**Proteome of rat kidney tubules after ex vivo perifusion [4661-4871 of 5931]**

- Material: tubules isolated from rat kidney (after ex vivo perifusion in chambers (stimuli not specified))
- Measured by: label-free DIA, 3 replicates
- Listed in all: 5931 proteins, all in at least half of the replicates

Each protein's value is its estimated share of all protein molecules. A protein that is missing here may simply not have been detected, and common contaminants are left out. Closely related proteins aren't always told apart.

- Paired box protein Pax-8 (Pax8) [P51974]	1.2 ppm
- RNA binding motif protein 27 (Rbm27) [A0A8I5ZS16]	1.2 ppm
- Uncharacterized protein C6orf47 homolog (G4) [Q6MG51]	1.2 ppm, seen in 2 of 3
- Spermatogenesis associated, serine-rich 2 (Spats2) [F1LX68]	1.2 ppm
- Coiled-coil domain containing 115 (Ccdc115) [B2GV96]	1.2 ppm, seen in 2 of 3
- Bridge-like lipid transfer protein family member 3B (Bltp3b) [M0R8V0]	1.2 ppm
- Guanine nucleotide-binding protein subunit alpha (Gna14) [A0A8J8XRQ3]	1.2 ppm
- Sorting nexin-16 (Snx16) [P57769]	1.2 ppm
- Neuropilin-1 (Nrp1) [Q9QWJ9]	1.2 ppm
- ADP-ribosylation factor like GTPase 10 (Arl10) [A0A8I6AS90]	1.2 ppm
- X-ray repair complementing defective repair in Chinese hamster cells 4 (Xrcc4) [A6I4N6]	1.2 ppm, seen in 2 of 3
- Diacylglycerol kinase alpha (Dgka) [P51556]	1.2 ppm, seen in 2 of 3
- Methionine synthase reductase (Mtrr) [Q498R1]	1.2 ppm
- SUN domain-containing ossification factor (Suco) [Q710E6]	1.2 ppm
- Cytochrome c oxidase copper chaperone COX11 (Cox11) [D3ZNJ0]	1.2 ppm, seen in 2 of 3
- COP9 signalosome subunit 7B (Cops7b) [D3ZU52]	1.2 ppm, seen in 2 of 3
- Tubulin, gamma complex associated protein 3 (Tubgcp3) [A0A0G2JUU7]	1.2 ppm
- SAM and SH3 domain containing 1 (Sash1) [A0A8I6GLI1]	1.2 ppm
- dipeptidyl-peptidase IV (Dpp8) [D3ZHQ1]	1.2 ppm
- Vitamin K-dependent gamma-carboxylase (Ggcx) [O88496]	1.2 ppm, seen in 2 of 3
- WD repeat-containing protein 44 (Wdr44) [Q9R037]	1.2 ppm
- Insulin-like growth factor-binding protein complex acid labile subunit (Igfals) [P35859]	1.2 ppm, seen in 2 of 3
- RB binding protein 5, histone lysine methyltransferase complex subunit (Rbbp5) [D3ZC01]	1.2 ppm
- Epsin-2 (Epn2) [Q9Z1Z3]	1.2 ppm
- Dual serine/threonine and tyrosine protein kinase (Dstyk) [Q6XUX2]	1.2 ppm
- Phosphatidylinositol 4-kinase type 2-beta (Pi4k2b) [Q5XIL2]	1.2 ppm
- WW and C2 domain containing 2 (Wwc2) [D4AEJ5]	1.2 ppm
- WD repeat domain 43 (Wdr43) [G3V920]	1.2 ppm
- Thioredoxin domain-containing protein 15 (Txndc15) [Q5BJT4]	1.2 ppm
- Tyrosine-protein phosphatase non-receptor type 21 (Ptpn21) [Q62728]	1.2 ppm
- Meis homeobox 2 (Meis2) [D4A2T5]	1.2 ppm, seen in 2 of 3
- H(+)/Cl(-) exchange transporter 7 (Clcn7) [P51799]	1.2 ppm
- LAS1-like, ribosome biogenesis factor (Las1l) [A0A096MJM8]	1.2 ppm
- ARF GTPase-activating protein GIT2 (Git2) [Q66H91]	1.2 ppm
- General transcription factor IIIC subunit 5 (Gtf3c5) [A1L1K6]	1.2 ppm, seen in 2 of 3
- KIF-binding protein (Kifbp) [Q4G074]	1.2 ppm
- Adaptin ear-binding coat-associated protein 1 (Necap1) [P69682]	1.2 ppm
- DDB1 and CUL4 associated factor 7 (Dcaf7) [A6HJZ8]	1.2 ppm, seen in 2 of 3
- N-alpha-acetyltransferase 25, NatB auxiliary subunit (Naa25) [Q6QI44]	1.2 ppm
- BRCA2 and CDKN1A interacting protein (Bccip) [D3ZB65]	1.2 ppm
- 5'-nucleotidase domain containing 1 (Nt5dc1) [B1WC66]	1.2 ppm
- Serine/threonine-protein phosphatase 4 regulatory subunit 1 (Ppp4r1) [Q8VI02]	1.2 ppm
- Ubiquitin-associated protein 2 (Ubap2) [A0A0G2JYI7]	1.2 ppm
- Solute carrier family 12 member 9 (Slc12a9) [Q66HR0]	1.2 ppm
- Dol-P-Glc:Glc(2)Man(9)GlcNAc(2)-PP-Dol alpha-1,2-glucosyltransferase (Alg10b) [O88788]	1.2 ppm
- TOM1-like protein 1 (Tom1l1) [F1LM81]	1.2 ppm
- Tetratricopeptide repeat domain 7A (Ttc7a) [A0A8I5ZS78]	1.2 ppm
- Insulin-like growth factor 2 mRNA binding protein 2 (Igf2bp2) [D3ZWZ6]	1.2 ppm
- Protocadherin 12 (Pcdh12) [F1MA46]	1.2 ppm
- BMP-2 inducible kinase (Bmp2k) [A0A8I6GK59]	1.2 ppm
- Nebulette (Nebl) [D4A164]	1.2 ppm
- Transmembrane protein 87B (Tmem87b) [D4A7B6]	1.2 ppm
- Nucleoporin NUP188 (Nup188) [F1LRC6]	1.2 ppm
- Family with sequence similarity 241 member A (Fam241a) [D4A9Y2]	1.2 ppm
- Golgin A1 (Golga1) [D4A6K4]	1.2 ppm
- Sortilin-related VPS10 domain containing receptor 2 (Sorcs2) [D3ZW09]	1.1 ppm
- Netrin 4 (Ntn4) [F1M4Q9]	1.1 ppm, seen in 2 of 3
- Ribosome biogenesis protein BRX1 homolog (Brix1) [Q4QQT6]	1.1 ppm
- EKC/KEOPS complex subunit Tprkb (Tprkb) [Q5PQR8]	1.1 ppm, seen in 2 of 3
- WD repeat-containing protein 70 (Wdr70) [Q5EB92]	1.1 ppm
- Ribosomal protein L7-like 1 (Rpl7l1) [D4A1K2]	1.1 ppm, seen in 2 of 3
- Extracellular matrix protein 1 (Ecm1) [Q62894]	1.1 ppm
- Centrosomal protein 170B (Cep170b) [D4A1G8]	1.1 ppm
- Receptor-type tyrosine-protein phosphatase F (Ptprf) [Q64604]	1.1 ppm
- Tyrosine-protein kinase (Tyk2) [D3ZD03]	1.1 ppm
- Transcription elongation factor spt6 (Supt6h) [A0A0G2K0J0]	1.1 ppm
- Mannosyltransferase (Alg9) [D3ZCW5]	1.1 ppm
- Protein KTI12 homolog (Kti12) [Q5I0L7]	1.1 ppm
- SWI/SNF-related matrix-associated actin-dependent regulator of chromatin subfamily A containing DEAD/H box 1 (Smarcad1) [D3Z9Z9]	1.1 ppm
- 5'-3' exoribonuclease 1 (Xrn1) [D4ABN8]	1.1 ppm
- Carboxypeptidase M (Cpm) [D4A9Q5]	1.1 ppm
- 5'-(N(7)-methylguanosine 5'-triphospho)-[mRNA] hydrolase (Dcp1a) [D4AE80]	1.1 ppm
- RBR-type E3 ubiquitin transferase (Rnf14) [A6J3F9]	1.1 ppm
- Solute carrier family 30 member 6 (Slc30a6) [A0A8J8YBF1]	1.1 ppm
- RAS protein activator like 2 (Rasal2) [A0A8I5ZWM6]	1.1 ppm
- Polypeptide N-acetylgalactosaminyltransferase (Galnt3) [A6HLX8]	1.1 ppm, seen in 2 of 3
- WAPL cohesin release factor (Wapl) [D4ADT3]	1.1 ppm
- Acetyl-CoA carboxylase 1 (Acaca) [P11497]	1.1 ppm
- SID1 transmembrane family member 2 (Sidt2) [D3ZEH5]	1.1 ppm
- Bromodomain containing 3 (Brd3) [D3ZWU1]	1.1 ppm
- RUS family member 1 (Rusf1) [Q499P8]	1.1 ppm
- Protein phosphatase 1, regulatory subunit 16B (Ppp1r16b) [D4AA72]	1.1 ppm
- Tetraspanin (Tspan6) [B0BN20]	1.1 ppm, seen in 2 of 3
- Merlin (Nf2) [Q63648]	1.1 ppm
- Guanine nucleotide-binding protein-like 3 (Gnl3) [Q811S9]	1.1 ppm
- PTPRF interacting protein alpha 1 (Ppfia1) [D3ZZ81]	1.1 ppm
- AP complex subunit sigma (Ap1s3) [M0RD05]	1.1 ppm
- Vascular cell adhesion protein 1 (Vcam1) [P29534]	1.1 ppm, seen in 2 of 3
- Integrator complex subunit 11 (Ints11) [Q3MHC2]	1.1 ppm
- Atlastin GTPase 2 (Atl2) [F1LQ09]	1.1 ppm
- Interferon induced transmembrane protein 2 (Ifitm2) [Q9R175]	1.1 ppm
- G protein-coupled receptor kinase 6 (Grk6) [P97711]	1.1 ppm
- F-box/LRR-repeat protein 20 (Fbxl20) [Q9QZH7]	1.1 ppm, seen in 2 of 3
- Kinesin-like protein (Kif3a) [A0A0G2JUD6]	1.1 ppm, seen in 2 of 3
- H(+)/Cl(-) exchange transporter 3 (Clcn3) [P51792]	1.1 ppm
- YTH domain-containing family protein (Ythdf2) [E9PU11]	1.1 ppm
- Zinc finger protein 91 (Zfp91) [F1MAJ8]	1.1 ppm
- NOP2 nucleolar protein (Nop2) [D4ACW1]	1.1 ppm
- Rho guanine nucleotide exchange factor 2 (Arhgef2) [Q5FVC2]	1.1 ppm
- Protein C1orf43 homolog (Q5XII8)	1.1 ppm, seen in 2 of 3
- Dmx-like 1 (Dmxl1) [A0A8I5ZU67]	1.1 ppm
- Similar to Protein Njmu-R1 (C10h17orf75) [D3ZEJ9]	1.1 ppm
- Nuclear receptor subfamily 2 group C member 2 (Nr2c2) [P55094]	1.1 ppm, seen in 2 of 3
- Testis expressed 10 (Tex10) [D4A401]	1.1 ppm
- Valine--tRNA ligase, mitochondrial (Vars2) [Q6MG21]	1.1 ppm
- Alpha-1-inhibitor 3 (A1i3) [P14046]	1.1 ppm
- receptor protein serine/threonine kinase (Bmpr2) [F1LQC5]	1.1 ppm, seen in 2 of 3
- mRNA-capping enzyme (Rngtt) [D3ZH30]	1.1 ppm
- Protein-glucosylgalactosylhydroxylysine glucosidase (Pgghg) [D3ZY02]	1.1 ppm
- Protein O-mannosyl-transferase 1 (Pomt1) [Q99PR0]	1.1 ppm
- Endoplasmic reticulum junction formation protein lunapark (Lnpk) [A0A8I6AVM8]	1.1 ppm
- protein-tyrosine-phosphatase (Ptprg) [F1LP13]	1.1 ppm
- N-terminal kinase-like protein (Scyl1) [Q5M9F8]	1.1 ppm
- Nucleolar protein 9 (Nol9) [A0A8I5YBW7]	1.1 ppm
- Palmitoyltransferase (Zdhhc20) [A0A8I6AR22]	1.1 ppm
- PHD finger protein 2 (Phf2) [F1LWX5]	1.1 ppm
- Serine/threonine-protein phosphatase 4 catalytic subunit (Ppp4c) [Q5BJ92]	1.1 ppm, seen in 2 of 3
- Integrator complex subunit 4 (Ints4) [D3ZZQ6]	1.1 ppm
- Endophilin-B2 (Sh3glb2) [Q5PPJ9]	1.1 ppm
- RNA polymerase-associated protein LEO1 (Leo1) [Q641X2]	1.1 ppm
- Parathyroid hormone/parathyroid hormone-related peptide receptor (Pth1r) [P25961]	1.1 ppm
- Family with sequence similarity 171, member A2 (Fam171a2) [D3ZT47]	1.1 ppm
- Taxilin gamma (Txlng) [A0A0G2QC39]	1.1 ppm
- AT hook containing transcription factor 1 (Ahctf1) [A0A0G2K160]	1.1 ppm
- Src homology 2 domain containing E (She) [D4A529]	1.1 ppm
- Ribosomal protein S6 kinase (Rps6ka5) [A0A8I6A7D1]	1.1 ppm
- Chromosome alignment maintaining phosphoprotein 1 (Champ1) [A6IWF8]	1.1 ppm, seen in 2 of 3
- Ecm29 proteasome adaptor and scaffold (Ecpas) [A0A8I6AH81]	1.1 ppm
- BICD cargo adaptor 2 (Bicd2) [Q496Z1]	1.1 ppm
- Ubiquitin carboxyl-terminal hydrolase 4 (Usp4) [B2GUZ1]	1.1 ppm
- Nexilin (Nexn) [Q9Z2J4]	1.1 ppm, seen in 2 of 3
- Phospholipid phosphatase 1 (Plpp1) [O08564]	1 ppm
- Sodium/hydrogen exchanger 8 (Slc9a8) [Q4L208]	1 ppm, seen in 2 of 3
- Phosphatidylinositol 4-phosphate 5-kinase type-1 gamma (Pip5k1c) [Q5I6B8]	1 ppm
- Transmembrane protein 59 (Tmem59) [D3ZTP3]	1 ppm
- Asporin (Aspn) [A6J6W0]	1 ppm, seen in 2 of 3
- Uroporphyrinogen decarboxylase (Urod) [P32362]	1 ppm
- Transforming, acidic coiled-coil containing protein 2 (Tacc2) [A0A0G2K598]	1 ppm
- Enolase-phosphatase E1 (Enoph1) [Q5PPH0]	1 ppm
- Inositol hexakisphosphate kinase 1 (Ip6k1) [Q9ESM0]	1 ppm
- [histone H3]-lysine(4) N-trimethyltransferase (Smyd3) [Q4V8B9]	1 ppm
- FHF complex subunit HOOK-interacting protein 1B (Fhip1b) [Q66H54]	1 ppm
- Protein-S-isoprenylcysteine O-methyltransferase (Icmt) [Q9WVM4]	1 ppm
- Calcitonin gene-related peptide type 1 receptor (Calcrl) [Q63118]	1 ppm
- Transforming, acidic coiled-coil containing protein 1 (Tacc1) [A0A0G2K9K2]	1 ppm
- UDP-glucuronic acid decarboxylase 1 (Uxs1) [Q5PQX0]	1 ppm
- Ceramide synthase 5 (Cers5) [A0A8I6AV69]	1 ppm, seen in 2 of 3
- Inactive rhomboid protein 1 (Rhbdf1) [Q499S9]	1 ppm
- Transcription factor CP2-like 1 (Tfcp2l1) [D3ZHA6]	1 ppm
- Molybdopterin synthase catalytic subunit (Mocs2) [Q6AY59]	1 ppm
- Telomerase protein component 1 (Tep1) [O08653]	1 ppm
- Sulfhydryl oxidase (Qsox2) [D3ZP13]	1 ppm
- Uridine-cytidine kinase 2 (Uck2) [Q9QYG8]	1 ppm
- Transcriptional repressor CTCF (Ctcf) [Q9R1D1]	1 ppm
- Interferon-induced GTP-binding protein Mx1 (Mx1) [P18588]	1 ppm
- Zinc finger and BTB domain-containing protein 7A (Zbtb7a) [Q9QZ48]	1 ppm
- Phospholipid-transporting ATPase (Atp11b) [A0A8I6AJL0]	1 ppm
- Methylsterol monooxygenase 1 (Msmo1) [O35532]	1 ppm, seen in 2 of 3
- Family with sequence similarity 83, member G (Fam83g) [D3ZN30]	1 ppm
- Ras-related protein Rab-27A (Rab27a) [P23640]	1 ppm, seen in 2 of 3
- Chloride channel protein (Clcn6) [D4A3H5]	1 ppm
- Myotubularin related protein 10 (Mtmr10) [G3V810]	1 ppm
- RT1 class Ia, locus A1 (RT1-CE10) [A0A0G2K1E1]	1 ppm
- Serine/threonine-protein kinase D2 (Prkd2) [Q5XIS9]	1 ppm, seen in 2 of 3
- Tubulin beta chain (Tubb6) [A6IXU7]	1 ppm
- Ankyrin repeat domain 13a (Ankrd13a) [A0A8I5ZL63]	1 ppm
- Neurabin-1 (Ppp1r9a) [O35867]	1 ppm
- Ribonucleoside-diphosphate reductase (Rrm1) [Q5U2Q5]	1 ppm
- Leukosialin (Spn) [P13838]	1 ppm
- Peptide chain release factor 1-like, mitochondrial (Mtrf1l) [Q4V7E5]	1 ppm
- Circadian locomoter output cycles protein kaput (Clock) [Q9WVS9]	1 ppm
- Integrator complex subunit 6 like (Ints6l) [M0RC48]	1 ppm
- THO complex subunit 7 (Thoc7) [F1LXS6]	1 ppm, seen in 2 of 3
- Zinc finger, MYND-type containing 8 (Zmynd8) [A0A8I5XZV4]	1 ppm
- Bifunctional UDP-N-acetylglucosamine 2-epimerase/N-acetylmannosamine kinase (Gne) [O35826]	1 ppm
- ATP-dependent DNA helicase Q1 (Recql) [Q6AYJ1]	0.99 ppm
- EF-hand calcium-binding domain-containing protein 4A (Cracr2b) [B0BNK9]	0.99 ppm
- Tropomodulin-1 (Tmod1) [P70567]	0.99 ppm
- Similar to RIKEN cDNA 1110020A23 (C10h17orf49) [F7F776]	0.99 ppm
- EvC ciliary complex subunit 1 (Evc) [G3V706]	0.99 ppm
- 2-Hydroxyacid oxidase 1 (Hao1) [B0BNF9]	0.99 ppm
- Pre-mRNA-splicing factor SLU7 (Slu7) [Q80ZG5]	0.99 ppm, seen in 2 of 3
- VPS8 subunit of CORVET complex (Vps8) [A0A8I6AEY8]	0.99 ppm
- Inter-alpha-trypsin inhibitor heavy chain 5 (Itih5) [A0A8I5ZZF0]	0.99 ppm, seen in 2 of 3
- G kinase-anchoring protein 1 (Gkap1) [Q5XIG5]	0.98 ppm
- RNA-binding motif protein, X-linked 2 (Rbmx2) [B0BN49]	0.98 ppm
- DNA-directed RNA polymerases I and III subunit RPAC1 (Polr1c) [A6JIS7]	0.98 ppm
- Transmembrane protein 168 (Tmem168) [Q5PQM0]	0.98 ppm
- Ubiquitin-conjugating enzyme E2O (Ube2o) [A0A8I6A0W6]	0.98 ppm
- Calpain-5 (Capn5) [Q8R4C0]	0.97 ppm
- RILP-like protein 1 (Rilpl1) [D3ZUQ0]	0.97 ppm
- Acyl-CoA-binding domain-containing protein 6 (Acbd6) [Q5RJK8]	0.97 ppm
- Hematopoietic cell specific Lyn substrate 1 (Hcls1) [F7F5Q9]	0.97 ppm, seen in 2 of 3
- Pleckstrin homology domain containing A3 (Plekha3) [Q5XIC5]	0.97 ppm, seen in 2 of 3
- Disks large homolog 3 (Dlg3) [Q62936]	0.97 ppm
- Ankyrin repeat and SOCS box-containing 13 (Asb13) [D3ZEJ6]	0.97 ppm
- Polymeric immunoglobulin receptor (Pigr) [P15083]	0.96 ppm
- Microtubule-associated protein 1B (Map1b) [P15205]	0.96 ppm
- Interferon-induced protein with tetratricopeptide repeats 3 (Ifit3) [Q6AYE7]	0.96 ppm, seen in 2 of 3
- Calcium-transporting ATPase type 2C member 1 (Atp2c1) [Q64566]	0.96 ppm
- DnaJ homolog subfamily C member 16 (Dnajc16) [Q5FVM7]	0.96 ppm
- Glutamyl-tRNA(Gln) amidotransferase subunit A, mitochondrial (Qrsl1) [Q5FWT5]	0.96 ppm, seen in 2 of 3
- Mitochondrial genome maintenance exonuclease 1 (Mgme1) [A6K748]	0.95 ppm
- Tumor protein p53 binding protein, 2 (Tp53bp2) [F1M5H6]	0.95 ppm
- Geranylgeranyl pyrophosphate synthase (Ggps1) [Q6F596]	0.95 ppm
- Divergent protein kinase domain 1A (Dipk1a) [B2RYE8]	0.95 ppm
- Nuclear transcription factor, X-box binding-like 1 (Nfxl1) [A0A0G2KAF4]	0.95 ppm
- Plexin D1 (Plxnd1) [D4AA77]	0.94 ppm
- Pendrin (Slc26a4) [Q9R154]	0.94 ppm
- Y-box-binding protein 3 (Ybx3) [Q62764]	0.94 ppm
- Cytohesin-2 (Cyth2) [P63035]	0.94 ppm, seen in 2 of 3